## Caenorhabditis elegans Heat shock protein Hsp-16.41 (hsp-16.41)

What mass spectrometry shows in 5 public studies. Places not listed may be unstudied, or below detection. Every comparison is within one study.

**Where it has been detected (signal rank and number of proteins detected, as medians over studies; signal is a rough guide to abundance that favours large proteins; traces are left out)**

whole body — rank 3000 of 5700 (2 studies, 2700 to 3200)

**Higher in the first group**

insoluble protein aggregates from Caenorhabditis elegans; day 6 vs day 0, wild type: quantified only in wt D6 (n=3)

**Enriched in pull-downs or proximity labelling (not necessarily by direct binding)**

antiserum co-immunoprecipitations from lysate of mixed-stage Caenorhabditis elegans worms; Sip1 pull-down vs pre-immune serum control, at 20 °C: quantified only in Sip1 20 °C (n=3)
antiserum co-immunoprecipitations from lysate of mixed-stage Caenorhabditis elegans worms; Hsp16.2 pull-down vs pre-immune serum control, at 20 °C: quantified only in Hsp16.2 20 °C (n=3)
antiserum co-immunoprecipitations from lysate of mixed-stage Caenorhabditis elegans worms; Sip1 pull-down vs pre-immune serum control, at 37 °C: 3.9x (n=3)
streptavidin pull-downs from young adult Caenorhabditis elegans with transgenes expressed in body wall muscle; UNC-45-miniTurbo proximity labelling vs UNC-45-FLAG negative control: 4.5x (n=5)
streptavidin pull-downs from young adult Caenorhabditis elegans with transgenes expressed in body wall muscle; UNC-45-miniTurbo proximity labelling vs muscle cytosolic TurboID: quantified only in UNC-45 miniTurbo (n=5)